## Glucose-6-phosphate 1-dehydrogenase (zwf) in Streptococcus pneumoniae

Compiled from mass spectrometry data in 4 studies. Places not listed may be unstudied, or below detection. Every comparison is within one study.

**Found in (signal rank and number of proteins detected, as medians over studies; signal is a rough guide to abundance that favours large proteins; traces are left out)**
* cultured cells  #230 of 1100 (4 studies, 180 to 460)

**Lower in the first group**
* in vivo-mimicking metal medium (IVM-CDM) vs standard CDM, in Streptococcus pneumoniae strain BHN100 cultured to exponential phase: 1.7x (n=3)
* in vivo-mimicking metal medium (IVM-CDM) vs standard CDM, in Streptococcus pneumoniae strain BHN418 cultured to exponential phase: 1.6x (n=3)